Homo sapiens TUBB4B (Tubulin beta-4B chain) (entries 1 to 264 of 1321)

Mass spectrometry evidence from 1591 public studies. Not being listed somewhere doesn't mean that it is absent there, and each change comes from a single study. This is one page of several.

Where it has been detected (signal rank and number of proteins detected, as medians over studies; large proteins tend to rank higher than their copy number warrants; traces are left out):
• MDA-MB-415 cells; rank 1 of 4000 (1 study)
• COR-L24 cells; rank 2 of 8500 (1 study)
• PeTa cells; rank 2 of 3700 (1 study)
• neural stem cell spheroids; rank 2 of 2600 (1 study)
• small airway; rank 2 of 2600 (1 study)
• NT2-D1 cells; rank 3 of 4800 (1 study)
• Ewing sarcoma cells; rank 4 of 7300 (1 study)
• SW1990 cells; rank 4 of 7000 (1 study)
• SCaBER cells; rank 4 of 5400 (1 study)
• SK-N-BE(2) cells; rank 4 of 6600 (2 studies, 4 to 5)
• stem cell-derived islets; rank 4 of 4700 (1 study)
• SU-DIPGXIII cells; rank 3 of 2600 (1 study)
• organotypic epidermis; rank 5 of 6700 (1 study)
• cortical neurons; rank 3 of 2200 (1 study)
• NCI-H1650 cells; rank 4 of 3300 (1 study)
• ALL-SIL cells; rank 4 of 3300 (1 study)
• H1975 cells; rank 4 of 3000 (1 study)
• lentoid bodies; rank 7 of 8700 (1 study)
• hippocampus; rank 5 of 4100 (4 studies, 3 to 140)
• HCC1937 cells; rank 5 of 4100 (1 study)
• iPSC-derived myoblasts; rank 6 of 5700 (1 study)
• SK-N-BE(2) cells (Homo sapiens with Human alphaherpesvirus 3); rank 6 of 5600 (1 study)
• liver sinusoidal endothelial cells; rank 7 of 6800 (1 study)
• H1688 cells; rank 4 of 2200 (1 study)
• trophectoderm-like cells; rank 8 of 8600 (1 study)
• KARPAS-45 cells; rank 5 of 3400 (1 study)
• TT cells; rank 8 of 8100 (1 study)
• WPMY-1 cells; rank 5 of 3100 (1 study)
• HUVEC-CS cells; rank 7 of 5900 (1 study)
• BeWo b30 cells; rank 6 of 4000 (1 study)
• LOUCY cells; rank 6 of 3600 (1 study)
• honeycomb cyst airway; rank 6 of 3500 (1 study)
• NCI-H660 cells; rank 10 of 9500 (1 study)
• HMEC-1 cells; rank 6 of 3300 (1 study)
• OVCAR-3 cells; rank 9 of 7300 (3 studies, 8 to 620)
• cultured cancer cells; rank 10 of 8300 (1 study)
• differentiated SH-SY5Y cells; rank 4 of 1300 (1 study)
• astrocytes; rank 7 of 4000 (3 studies, 4 to 2000)
• hepatic stellate cells; rank 9 of 6400 (1 study)
• RCC4 cells; rank 9 of 6300 (1 study)
• Huh7 cells (Homo sapiens with Zika virus); rank 5 of 1800 (1 study)
• sperm; rank 6 of 2600 (9 studies, middle half 6 to 9)
• Huh7 cells (Homo sapiens with Poliovirus); rank 5 of 1800 (1 study)
• DKFZ-BT66 cells; rank 9 of 5700 (1 study)
• HSB-2 cells; rank 7 of 3300 (1 study)
• jejunal enteroids; rank 10 of 6700 (1 study)
• HPB-ALL cells; rank 7 of 3200 (1 study)
• ReN-derived astrocytes; rank 6 of 2300 (1 study)
• BJ-5ta cells; rank 10 of 6400 (1 study)
• H4 cells; rank 9 of 5100 (1 study)
• triple-negative breast cancer cells; rank 6 of 2300 (1 study)
• SK-N-BE(2)-C cells; rank 9 of 4700 (1 study)
• dermal lymphatic endothelial cells; rank 9 of 4600 (1 study)
• H9 embryonic stem cells; rank 9 of 4600 (1 study)
• OECM-1 cells; rank 11 of 6700 (1 study)
• LS1034 cells; rank 12 of 7900 (1 study)
• RD cells; rank 12 of 7700 (2 studies, 6 to 18)
• teratoma; rank 8 of 3400 (1 study)
• T-REx-293 cells; rank 10 of 5200 (1 study)
• cholangiocytes; rank 12 of 7500 (1 study)
• BEAS-2B cells; rank 10 of 5100 (2 studies, 4 to 16)
• WM239A cells; rank 12 of 7200 (1 study)
• iPSC-derived cardiomyocytes; rank 11 of 6000 (7 studies, 4 to 340)
• NCI-H838 cells; rank 8 of 3100 (1 study)
• glioblastoma tumor; rank 8 of 3100 (1 study)
• OPM-2 cells; rank 13 of 8100 (1 study)
• BT-20 cells; rank 12 of 6000 (2 studies, 4 to 19)
• CCRF-CEM cells; rank 9 of 3600 (1 study)
• H4 neuroglioma cells; rank 9 of 3500 (1 study)
• Expi293F cells; rank 9 of 3400 (1 study)
• brain microvascular endothelial cells; rank 10 of 4500 (4 studies, 4 to 18)
• THP-1 cells (Homo sapiens with Semliki Forest virus); rank 11 of 4900 (1 study)
• SQ20B cells; rank 9 of 3200 (1 study)
• H226 cells; rank 9 of 3100 (1 study)
• BT40 cells; rank 11 of 4600 (1 study)
• HBEC3-KT cells; rank 11 of 4600 (1 study)
• U251 cells; rank 12 of 5400 (3 studies, 6 to 25)
• temporal lobe; rank 10 of 3800 (1 study)
• LGG275 astrocytoma cells; rank 12 of 5300 (1 study)
• AGS cells; rank 12 of 5300 (3 studies, 9 to 17)
• dorsolateral prefrontal cortex; rank 9 of 2800 (1 study)
• HFE cells; rank 7 of 1700 (1 study)
• PEER cells; rank 10 of 3400 (1 study)
• patient-derived glioblastoma cells; rank 11 of 4100 (1 study)
• GAMG cells; rank 14 of 7000 (2 studies, 14 to 15)
• ECRF24 cells; rank 10 of 3300 (1 study)
• T-ALL cells; rank 8 of 2100 (1 study)
• iPSC-derived neurons; rank 14 of 6800 (4 studies, 2 to 5600)
• A549 cells (Homo sapiens with Influenza B virus); rank 13 of 5300 (1 study)
• A2780 cells; rank 14 of 6100 (4 studies, 7 to 780)
• adipose-derived stem cells; rank 10 of 3100 (1 study)
• Huh7 xenograft tumor (Homo sapiens with Mus musculus); rank 12 of 4400 (1 study)
• foreskin fibroblasts; rank 10 of 3000 (3 studies, 7 to 84)
• cerebral cortex; rank 12 of 4200 (4 studies, 4 to 26)
• RPMI-8226 cells; rank 13 of 4900 (3 studies, 7 to 47)
• JeKo-1 cells; rank 14 of 5500 (1 study)
• LP-1 cells; rank 17 of 8100 (1 study)
• SK-MEL-239 cells; rank 13 of 4700 (1 study)
• P12-ICHIKAWA cells; rank 11 of 3300 (1 study)
• MKN cells; rank 9 of 2200 (1 study)
• HEK293T cells (Homo sapiens with Severe acute respiratory syndrome coronavirus 2); rank 14 of 5200 (1 study)
• SW1463 cells; rank 18 of 8600 (1 study)
• Huh1 cells; rank 15 of 5900 (2 studies, 9 to 21)
• dental pulp stem cells; rank 13 of 4400 (1 study)
• kidney tubular epithelial cells; rank 19 of 9200 (1 study)
• kidney tubules; rank 14 of 5000 (1 study)
• OE33 cells; rank 14 of 4600 (2 studies, 13 to 14)
• PL45 cells; rank 10 of 2500 (1 study)
• NCI-H1568 cells; rank 17 of 7200 (1 study)
• enteroids; rank 16 of 6300 (1 study)
• T24 cells; rank 11 of 3000 (3 studies, 2 to 15)
• transplanted colon organoids; rank 14 of 4700 (1 study)
• ACHN cells; rank 12 of 3400 (1 study)
• MDA-MB-468 cells; rank 13 of 4000 (3 studies, 8 to 550)
• HT-29 cells; rank 17 of 6800 (5 studies, 15 to 74)
• MOLT-16 cells; rank 12 of 3400 (1 study)
• RPTEC/TERT1 cells; rank 12 of 3300 (2 studies, 11 to 13)
• EA.hy926 cells; rank 18 of 7900 (2 studies, 18 to 19)
• A375 cells; rank 16 of 5500 (14 studies, middle half 11 to 33)
• CD4+ CAR-T cells; rank 15 of 5100 (1 study)
• occipital cortex; rank 13 of 3800 (1 study)
• neural retina; rank 6 of 810 (1 study)
• NUGC cells; rank 10 of 2200 (1 study)
• jejunal mucosa; rank 17 of 6400 (1 study)
• 2102Ep cells; rank 12 of 3200 (1 study)
• high-grade glioma; rank 12 of 3500 (2 studies, 4 to 21)
• Merkel cell carcinoma xenograft tumor (Homo sapiens with Mus musculus); rank 22 of 11000 (1 study)
• DKFZ-BT40 cells; rank 16 of 5600 (1 study)
• HPNE cells; rank 11 of 2600 (2 studies, 9 to 13)
• tumor; rank 17 of 6200 (1 study)
• SK-HEP-1 cells; rank 13 of 3600 (1 study)
• diffuse intrinsic pontine glioma cells; rank 11 of 2600 (1 study)
• AC16 cells; rank 18 of 6500 (2 studies, 10 to 25)
• HFF-1 cells (Homo sapiens with Monkeypox virus); rank 12 of 3000 (1 study)
• CD34+ bone marrow cells; rank 14 of 4100 (1 study)
• bone marrow mesenchymal progenitor cells; rank 13 of 3500 (1 study)
• induced hepatocytes; rank 17 of 5900 (1 study)
• white matter; rank 10 of 2000 (6 studies, 4 to 740)
• Hs 766T cells; rank 11 of 2400 (2 studies, 9 to 13)
• CD8+ CAR-T cells; rank 18 of 6400 (1 study)
• ChiPS4 cells; rank 14 of 3900 (1 study)
• dermal fibroblasts; rank 17 of 5700 (9 studies, middle half 10 to 220)
• umbilical vein endothelial cells; rank 14 of 4100 (6 studies, 4 to 180)
• skin organoid epidermis; rank 19 of 7100 (1 study)
• intestinal epithelial cell monolayers; rank 17 of 5500 (1 study)
• Panc 10.05 cells; rank 17 of 5500 (1 study)
• colon goblet cells; rank 19 of 6800 (1 study)
• OVCAR-8 cells; rank 18 of 6000 (3 studies, 13 to 140)
• cultured adipocytes; rank 18 of 6000 (1 study)
• PNT1A cells; rank 17 of 5300 (1 study)
• SUP-T1 cells; rank 13 of 3100 (1 study)
• Huh7 cells (Homo sapiens with Dengue virus); rank 10 of 1800 (1 study)
• DLD-1 cells; rank 14 of 3800 (8 studies, middle half 12 to 110)
• MEL202 R625G-DEG cells; rank 21 of 7900 (1 study)
• SW480 cells; rank 19 of 6500 (9 studies, middle half 16 to 88)
• 143B cells; rank 16 of 4500 (1 study)
• C3A cells; rank 14 of 3400 (1 study)
• HPDE cells; rank 12 of 2500 (1 study)
• LX-2 cells; rank 20 of 7300 (2 studies, 11 to 30)
• cytotrophoblast progenitor cells; rank 13 of 2900 (1 study)
• stem cell-derived cerebral organoids; rank 18 of 5600 (1 study)
• striatum; rank 7 of 840 (1 study)
• subplate; rank 7 of 830 (1 study)
• MDA-MB-231 cells; rank 16 of 4600 (34 studies, middle half 10 to 230)
• Capan-2 cells; rank 12 of 2400 (3 studies, 12 to 23)
• temporal cortex; rank 18 of 5300 (1 study)
• A-498 cells; rank 18 of 5300 (2 studies, 15 to 21)
• PANC-1 cells; rank 18 of 5300 (9 studies, middle half 12 to 24)
• parietal cortex; rank 15 of 3700 (1 study)
• bone marrow stromal stem cells; rank 15 of 3700 (1 study)
• leukemic stem/progenitor cells; rank 22 of 7800 (1 study)
• IMR-32 cells; rank 14 of 3200 (1 study)
• MD55A3 cells; rank 22 of 7700 (1 study)
• MIA PaCa-2 cells; rank 18 of 5100 (13 studies, middle half 12 to 55)
• mobilized peripheral blood CD34+ cells; rank 23 of 8300 (1 study)
• alveolar type 2 epithelial cells; rank 13 of 2600 (1 study)
• HFF-1 cells; rank 18 of 4700 (4 studies, 11 to 290)
• SW48 cells; rank 15 of 3400 (1 study)
• myoblasts; rank 14 of 2700 (2 studies, 10 to 17)
• N/TERT keratinocytes; rank 18 of 4700 (1 study)
• PSN1 cells; rank 25 of 8900 (1 study)
• keratinocytes; rank 17 of 4100 (6 studies, 9 to 200)
• Patu-T cells; rank 14 of 2800 (1 study)
• HFF-1 cells (Homo sapiens with Human betaherpesvirus 5); rank 19 of 5100 (1 study)
• cerebellar white matter; rank 8 of 890 (1 study)
• MRC-5 cells; rank 16 of 3500 (3 studies, 9 to 580)
• paraganglioma; rank 16 of 3500 (1 study)
• NCM460 cells; rank 10 of 1300 (1 study)
• BxPC-3 cells; rank 10 of 1300 (2 studies)
• A549 cells (Homo sapiens with Simian adenovirus Y25 with Severe acute respiratory syndrome coronavirus 2); rank 22 of 6400 (1 study)
• frontal cortex; rank 16 of 3300 (5 studies, 2 to 74)
• Caki-1 cells; rank 13 of 2200 (3 studies, 9 to 250)
• SKOV3-IP1 cells; rank 22 of 6300 (1 study)
• spinal cord; rank 8 of 820 (1 study)
• ovarian tumor; rank 24 of 7300 (3 studies, 21 to 29)
• tumor pericytes; rank 21 of 5600 (1 study)
• NCI-H929 cells; rank 26 of 8500 (1 study)
• SUIT-2 cells; rank 14 of 2300 (2 studies, 13 to 14)
• MNT-1 cells; rank 22 of 5800 (2 studies, 17 to 26)
• brain; rank 18 of 4300 (6 studies, 11 to 2700)
• HCT116 cells; rank 19 of 4500 (30 studies, middle half 14 to 46)
• AsPC-1 cells; rank 18 of 4000 (3 studies, 10 to 23)
• U2OS cells; rank 20 of 4600 (18 studies, middle half 10 to 45)
• HCC38 cells; rank 9 of 960 (1 study)
• substantia nigra; rank 16 of 3200 (2 studies, 9 to 24)
• ERα-CALUX cells; rank 20 of 4700 (1 study)
• GP2d cells; rank 23 of 6200 (1 study)
• pluripotent stem cells; rank 22 of 5600 (1 study)
• BT-474 cells; rank 23 of 6100 (3 studies, 10 to 940)
• Caki-2 cells; rank 14 of 2100 (2 studies, 8 to 19)
• JSQ-3 cells; rank 17 of 3300 (1 study)
• HEK293T cells; rank 20 of 4500 (44 studies, middle half 11 to 300)
• myotubes; rank 15 of 2500 (3 studies, 9 to 24)
• SK-OV-3 cells; rank 18 of 3400 (6 studies, 13 to 480)
• LM3 cells; rank 22 of 5300 (1 study)
• SCC13 cells; rank 20 of 4400 (1 study)
• peripheral blood AML blasts; rank 23 of 5500 (1 study)
• hepatic progenitor cells; rank 18 of 3400 (1 study)
• gastric tumor tissue; rank 12 of 1500 (1 study)
• SNU-475 cells; rank 10 of 1000 (1 study)
• lymphoma cell lines; rank 30 of 9100 (1 study)
• KM12 cells; rank 26 of 6700 (1 study)
• embryonic stem cells; rank 27 of 7200 (5 studies, 15 to 1100)
• A549-ACE2 cells (Homo sapiens with Severe acute respiratory syndrome-related coronavirus); rank 24 of 5700 (1 study)
• RH36 cells; rank 21 of 4300 (1 study)
• dorsal subventricular zone; rank 9 of 770 (1 study)
• lateral ganglionic eminence; rank 9 of 770 (1 study)
• HSMM-C3 cells; rank 21 of 4100 (1 study)
• HaCaT cells (Homo sapiens with Human alphaherpesvirus 1); rank 25 of 5800 (1 study)
• RKO cells; rank 24 of 5200 (9 studies, middle half 11 to 37)
• PC-3 and PC-3M cells; rank 17 of 2600 (1 study)
• HT-1080 cells; rank 24 of 5000 (5 studies, 7 to 430)
• MCF-7 cells; rank 22 of 4200 (32 studies, middle half 14 to 43)
• microglia; rank 29 of 7200 (1 study)
• olfactory bulb; rank 18 of 2700 (1 study)
• trophectoderm stem cells; rank 19 of 3000 (1 study)
• HPAC cells; rank 17 of 2400 (3 studies, 12 to 18)
• SCC61 cells; rank 20 of 3300 (1 study)
• HK-2 cells (Homo sapiens with Severe acute respiratory syndrome coronavirus 2); rank 23 of 4300 (1 study)
• HEK293 cells; rank 26 of 5300 (46 studies, middle half 12 to 49)
• SK-N-SH cells (Homo sapiens with Severe acute respiratory syndrome coronavirus 2); rank 24 of 4600 (1 study)
• QH cells; rank 21 of 3500 (1 study)
• CFPAC-1 cells; rank 16 of 2200 (2 studies, 15 to 18)
• WI-38 cells; rank 18 of 2500 (1 study)
• skin fibroblasts; rank 23 of 4100 (9 studies, middle half 14 to 25)
• dermal microvascular endothelial cells; rank 30 of 6700 (2 studies, 7 to 52)
• lung tumor; rank 25 of 4700 (5 studies, 20 to 300)
• ARPE-19 cells; rank 30 of 6600 (2 studies, 24 to 35)
• T2 cells; rank 25 of 4700 (1 study)
• frontal lobe; rank 20 of 3000 (1 study)
• iPSC-derived retinal pigment epithelium; rank 32 of 7600 (1 study)
• bronchial epithelial cells; rank 28 of 5500 (1 study)
• brown adipocytes; rank 21 of 3100 (1 study)
• bronchial epithelial cells (Homo sapiens with Severe acute respiratory syndrome coronavirus 2); rank 28 of 5400 (1 study)
• bone marrow reticulocytes; rank 16 of 1700 (1 study)
• H460 cells; rank 26 of 4800 (2 studies, 20 to 33)
• LM2 cells; rank 33 of 7400 (1 study)
• medulla oblongata; rank 21 of 2900 (1 study)
• LNCaP AI cells; rank 32 of 6700 (1 study)
• menstrual blood-derived mesenchymal stem cells; rank 14 of 1300 (1 study)
• gastric cancer cell lines; rank 34 of 7500 (1 study)
• prostate cancer cells; rank 26 of 4500 (4 studies, 13 to 110)
• EGI-1 cells; rank 30 of 5800 (1 study)
• pancreatic neuroendocrine neoplasm; rank 33 of 7000 (1 study)